Title: GLCAK1 (Glucuronokinase 1), Arabidopsis thaliana

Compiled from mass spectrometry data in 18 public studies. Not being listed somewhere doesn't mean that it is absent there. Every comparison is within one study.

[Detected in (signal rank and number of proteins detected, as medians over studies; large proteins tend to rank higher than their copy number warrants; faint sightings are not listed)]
* seed — no. 2300 of 7800 (1 study)
* cell suspension culture — no. 1900 of 4800 (1 study)
* mature pollen — no. 2200 of 3700 (1 study)
* whole plant — no. 2600 of 4600 (2 studies, 2200 to 3000)
* seedling — no. 3000 of 5800 (7 studies, 1800 to 3200)
* shoot — no. 3300 of 6100 (2 studies, 3100 to 3400)
* root — no. 3500 of 6600 (5 studies, 2500 to 4000)

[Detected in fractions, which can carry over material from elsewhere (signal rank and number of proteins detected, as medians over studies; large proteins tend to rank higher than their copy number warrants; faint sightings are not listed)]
* hypocotyl, cytosol — no. 690 of 2900 (1 study)
* cell suspension culture, soluble fraction — no. 1000 of 6000 (1 study)

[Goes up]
* carbon starvation vs control with carbon, in Arabidopsis thaliana Col-0 plants: 1.5× (n=4)
* carbon starvation vs control with carbon, in atg7 knockout, in Arabidopsis thaliana plants: 1.5× (n=4)